Title: Probable mitochondrial-processing peptidase subunit beta (qcr1) in Schizosaccharomyces pombe

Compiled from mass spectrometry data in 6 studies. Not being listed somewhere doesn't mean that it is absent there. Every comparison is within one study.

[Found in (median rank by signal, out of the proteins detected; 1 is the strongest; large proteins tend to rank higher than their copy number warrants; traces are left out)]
- cultured cells — no. 370 of 1800 (4 studies, 250 to 420)

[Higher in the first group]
- phosphate-free medium for 8 h vs before starvation — Schizosaccharomyces pombe whole-cell lysates — 1.6×
- phosphate-free medium for 12 h vs before starvation — Schizosaccharomyces pombe whole-cell lysates — 1.9×
- phosphate-free medium for 24 h vs before starvation — Schizosaccharomyces pombe whole-cell lysates — 2.5×
- phosphate starvation for 12 h vs phosphate-replete medium — culture medium of Schizosaccharomyces pombe cells grown in defined synthetic medium for 12 h — 4× (n=3)